Title: Canis lupus ATP6V0A1 – V-type proton ATPase subunit a [A0A5F4BNZ8]

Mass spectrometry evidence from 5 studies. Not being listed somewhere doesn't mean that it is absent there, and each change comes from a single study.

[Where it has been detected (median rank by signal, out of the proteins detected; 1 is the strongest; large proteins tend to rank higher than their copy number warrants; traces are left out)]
* mammary tumor; no. 1400 of 2000 (1 study)
* endothelial colony-forming cells; no. 3100 of 7200 (1 study)

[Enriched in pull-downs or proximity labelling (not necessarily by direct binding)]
* OSBP-TurboID vs wild-type cells without TurboID — streptavidin pull-downs from canine MDCK cells stably expressing OSBP-TurboID-HA vs streptavidin pull-downs from wild-type canine MDCK cells without TurboID — quantified only in DMSO (n=3)
* claudin 18.2 pull-down vs GFP alone — anti-GFP pull-downs from MDCK-C7 cells expressing tagged human claudins or GFP — quantified only in Claudin 18.2 (n=4)
* Pals1-APEX2-EGFP with H2O2 (0 min) vs no-peroxide control — streptavidin pull-downs of APEX2 proximity-labelled proteins from MDCK-II cells — quantified only in Pals1 0 min (n=3)